# 1-Methylpseudouridine

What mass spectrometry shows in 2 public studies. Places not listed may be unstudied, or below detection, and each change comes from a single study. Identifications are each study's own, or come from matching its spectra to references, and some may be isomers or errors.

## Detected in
intestinal lumen (Homo sapiens); 1 study
stool (Homo sapiens); 1 study
cultured cells (Methanococcus maripaludis); 1 study
cultured cells (Thermococcus kodakarensis); 1 study
cultured cells (Thermococcus sp. AM4); 1 study

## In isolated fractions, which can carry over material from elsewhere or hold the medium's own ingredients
cultured cells, mRNA-enriched RNA (Thermococcus sp. AM4); 1 study